# Sus scrofa COL5A1 (Collagen type V alpha 1 chain)

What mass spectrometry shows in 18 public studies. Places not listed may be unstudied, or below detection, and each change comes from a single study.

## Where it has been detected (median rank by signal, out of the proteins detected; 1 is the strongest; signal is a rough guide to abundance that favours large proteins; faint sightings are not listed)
  cartilage; #22 of 54 (1 study)
  granulosa cells; #180 of 3100 (1 study)
  breast; #250 of 2200 (1 study)
  endometrium; #440 of 5100 (1 study)
  lung; #460 of 4600 (1 study)
  blood plasma; #430 of 1000 (1 study)
  articular cartilage; #340 of 520 (1 study)
  anterior pituitary cells; #1300 of 6400 (1 study)
  artery; #870 of 2100 (1 study)
  pancreas; #2300 of 6900 (1 study)
  longissimus dorsi muscle; #2400 of 5100 (1 study)
  lung lower lobe; #1900 of 3200 (1 study)
  liver; #2600 of 5600 (1 study)
  skeletal muscle; #1900 of 3000 (1 study)
  kidney; #2200 of 3300 (1 study)
  lung; #3000 of 6100 (1 study)
  left atrium; #2900 of 5200 (1 study)
  right ventricle; #3100 of 5000 (1 study)
  right atrium; #3100 of 5200 (1 study)
  left ventricle; #3300 of 5000 (1 study)

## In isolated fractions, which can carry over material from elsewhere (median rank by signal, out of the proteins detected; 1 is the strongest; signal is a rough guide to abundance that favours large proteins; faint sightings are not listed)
  breast, decellularized extracellular matrix; #24 of 1300 (1 study)
  adrenal cortex, extracellular matrix; #22 of 72 (1 study)
  small intestine, extracellular matrix; #89 of 700 (1 study)
  artery, decellularized extracellular matrix; #230 of 2400 (1 study)
  stomach, extracellular matrix; #160 of 560 (1 study)